Fatty acid composition of MC38 colon tumors grown in control-diet-fed C57BL/6 mice

MC38 is a mouse colon adenocarcinoma cell line that forms tumors when implanted into immunocompetent C57BL/6 mice. Mice were put on a control diet at two months of age before tumor implantation. The whole tumors were later resected and their total fatty acids measured by gas chromatography with flame ionization detection.

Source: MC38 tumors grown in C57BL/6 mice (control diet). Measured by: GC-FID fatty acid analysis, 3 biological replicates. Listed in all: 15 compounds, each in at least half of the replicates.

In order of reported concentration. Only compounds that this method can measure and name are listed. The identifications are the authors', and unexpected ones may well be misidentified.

| rank | name |
| --- | --- |
| 1 | Oleic acid |
| 2 | Linoleic acid |
| 3 | Palmitic acid |
| 4 | Stearic acid |
| 5 | Palmitoleic acid |
| 6 | Arachidonic acid |
| 7 | Myristic acid |
| 8 | alpha-Linolenic acid |
| 9 | Docosahexaenoic acid |
| 10 | FA 20:1 |
| 11 | Dihomo-gamma-linolenic acid |
| 12 | FA 20:2 |
| 13 | Nervonic acid |
| 14 | Lignoceric acid |
| 15 | Behenic acid |

Oleic, linoleic and palmitic acids make up most of the measured fatty acids, with stearic and palmitoleic acids next, a pattern typical of mammalian tissue lipids. Very-long-chain species such as nervonic, lignoceric and behenic acids are minor. Whole tumors contain host stroma, immune cells and possibly some adjacent fat, so not all of these fatty acids come from the cancer cells.